## Large ribosomal subunit protein uL16 (110676831) in Aedes aegypti [Q1HRT6]

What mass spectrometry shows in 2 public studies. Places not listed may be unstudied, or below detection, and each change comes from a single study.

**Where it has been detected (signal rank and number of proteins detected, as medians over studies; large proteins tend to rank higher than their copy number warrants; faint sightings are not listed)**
- midgut: rank 88 of 2900 (1 study)
- embryo (Aedes aegypti with Wolbachia pipientis): rank 230 of 1000 (1 study)
- testis (Aedes aegypti with Wolbachia pipientis): rank 800 of 2400 (1 study)

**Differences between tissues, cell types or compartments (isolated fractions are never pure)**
- early embryo vs testis — Aedes aegypti — 2.4-fold higher (n=3)